## Nepro, Nucleolus and neural progenitor protein, Rattus norvegicus

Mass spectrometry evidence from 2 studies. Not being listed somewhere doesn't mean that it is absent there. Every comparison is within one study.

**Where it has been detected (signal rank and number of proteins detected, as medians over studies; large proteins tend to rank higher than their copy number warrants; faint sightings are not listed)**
  INS-1E cells [no. 4800 of 10000 (1 study)]
  heart primordium [no. 4400 of 7200 (1 study)]
  primitive heart tube [no. 4900 of 7100 (1 study)]

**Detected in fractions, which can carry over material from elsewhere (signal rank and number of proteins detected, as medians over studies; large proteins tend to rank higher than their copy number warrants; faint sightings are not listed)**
  INS-1E cells, nucleus [no. 1200 of 9300 (1 study)]

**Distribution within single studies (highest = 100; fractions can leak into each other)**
  fractions of INS-1E cells: nucleus 100, whole 9, membranes 4

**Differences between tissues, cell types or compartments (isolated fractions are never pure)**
  membrane fraction vs total lysate, in Rattus norvegicus INS-1E cells: 3-fold lower (n=3)
  nucleus vs total lysate, in Rattus norvegicus INS-1E cells: 10-fold higher (n=3)